Mus musculus Samd15 – Sterile alpha motif domain-containing protein 15

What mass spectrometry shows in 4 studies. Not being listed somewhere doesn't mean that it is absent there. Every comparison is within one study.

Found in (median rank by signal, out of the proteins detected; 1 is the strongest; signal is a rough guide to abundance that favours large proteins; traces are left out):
sperm: #1600 of 4600 (2 studies, 1500 to 1800)
round spermatids: #4100 of 7000 (1 study)

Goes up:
sorted male germ cells from mouse testis; round spermatids vs late diplotene spermatocytes: 2.5-fold (n=3)

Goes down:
L3-5 dorsal root ganglia of 4-week-old female mice; spared nerve injury vs sham, 14 days after surgery: 2.7-fold (n=5)